ALK and LTK ligand 2 (ALKAL2), Homo sapiens

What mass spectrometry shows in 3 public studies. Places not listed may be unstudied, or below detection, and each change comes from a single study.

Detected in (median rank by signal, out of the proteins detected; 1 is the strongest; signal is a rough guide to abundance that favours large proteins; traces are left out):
occipital artery; rank 1700 of 4200 (1 study)

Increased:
human NB1 neuroblastoma cells | ALKAL2 with lorlatinib vs ALKAL2 alone, 24 h | 1.8× (n=2)
human OCI-Ly18 diffuse large B cell lymphoma cells | DOT1L inhibitor plus EZH2 inhibitor vs DMSO | 3.7× (n=4)